== RPL29 Large ribosomal subunit protein eL29, Sus scrofa [Q95281] ==

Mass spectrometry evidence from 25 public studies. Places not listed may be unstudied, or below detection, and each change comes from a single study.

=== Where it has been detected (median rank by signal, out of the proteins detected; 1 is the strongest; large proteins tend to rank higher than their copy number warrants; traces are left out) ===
pancreas  #220 of 6500 (2 studies, 74 to 370)
stomach pylorus  #200 of 3000 (1 study)
cecum  #220 of 3500 (1 study)
jejunum  #240 of 3500 (1 study)
IPEC-J2 cells  #180 of 2000 (1 study)
ileum  #240 of 3300 (1 study)
pancreatic ductal organoids  #390 of 8300 (1 study)
IPEC-J2 cells (Sus scrofa with Salmonella enterica)  #200 of 2100 (1 study)
duodenum  #280 of 3500 (1 study)
WSL cells  #300 of 3600 (1 study)
monocyte-derived macrophages  #69 of 170 (1 study)
monocyte-derived macrophages (Sus scrofa with Suid alphaherpesvirus 1)  #85 of 200 (1 study)
distal colon  #410 of 3200 (1 study)
monocyte-derived macrophages (Sus scrofa with African swine fever virus)  #130 of 270 (1 study)
lung  #620 of 6100 (1 study)
muscle satellite cells  #450 of 2700 (1 study)
heart left ventricle  #530 of 3500 (1 study)
proximal colon  #660 of 3500 (1 study)
pituitary gland  #1100 of 6400 (1 study)
liver  #830 of 3700 (2 studies, 490 to 1200)
right ventricle  #1000 of 5000 (1 study)
left ventricle  #1100 of 5000 (1 study)
breast  #750 of 2200 (1 study)
left atrium  #1200 of 5200 (1 study)
right atrium  #1200 of 5200 (1 study)
small intestine submucosa  #620 of 1300 (1 study)
longissimus dorsi muscle  #1700 of 5100 (1 study)
peripheral blood mononuclear cells  #1400 of 2800 (1 study)
granulosa cells  #2200 of 4300 (1 study)
cerebral cortex  #2400 of 4600 (1 study)
anterior pituitary cells  #3200 of 6400 (1 study)
caudate nucleus  #3100 of 5100 (1 study)

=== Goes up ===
postnatal day 3 vs adult — liver microsomes of Göttingen minipigs — 2.3x (n=4)
postnatal day 1 vs adult — liver microsomes of Göttingen minipigs — 2.4x (n=4)
gestational day 108 vs adult — liver microsomes of Göttingen minipigs — 2.4x (n=4)

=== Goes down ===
240 days vs 60 days of age — backfat of Ningxiang barrow pigs — 1.5x (n=3)

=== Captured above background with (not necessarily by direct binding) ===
GFP-BANF1 pull-down vs GFP alone, mock-infected — anti-GFP pull-downs from wild boar lung-derived WSL cells — 2.2x (n=3)
pI73R-GFP pull-down vs GFP alone, non-infected cells — anti-GFP pull-downs from porcine WSL cells — 2.2x (n=3)